## LPU83_2903 Putative N-acetylmuramoyl-L-alanine amidase yrvJ in Rhizobium favelukesii

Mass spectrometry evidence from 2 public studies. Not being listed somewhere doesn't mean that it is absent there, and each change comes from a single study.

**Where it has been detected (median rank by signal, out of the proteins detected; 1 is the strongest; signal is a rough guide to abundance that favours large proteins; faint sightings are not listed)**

* cultured cells — no. 1600 of 3300 (1 study)

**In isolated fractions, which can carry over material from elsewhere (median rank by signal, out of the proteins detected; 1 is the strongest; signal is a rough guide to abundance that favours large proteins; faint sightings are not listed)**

* cultured cells, culture medium — no. 140 of 1000 (1 study)

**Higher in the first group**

* acid stress (pH 4.6) vs neutral pH 7 [cytosolic protein fraction of Rhizobium favelukesii LPU83 cultures]: 6x (n=3)